**rpsF Small ribosomal subunit protein bS6, Cupriavidus metallidurans**

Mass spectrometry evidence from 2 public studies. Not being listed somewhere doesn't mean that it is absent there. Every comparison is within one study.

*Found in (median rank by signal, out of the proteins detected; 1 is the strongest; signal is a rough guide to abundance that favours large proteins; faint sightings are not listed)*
cultured cells | rank 370 of 1900 (2 studies, 170 to 580)

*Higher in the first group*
Cupriavidus metallidurans CH34 cells in mineral water | copper ions (3 days) vs untreated | 2.2× (n=3)
Cupriavidus metallidurans CH34 cells in mineral water | copper ions (4 days) vs untreated | 2.5× (n=3)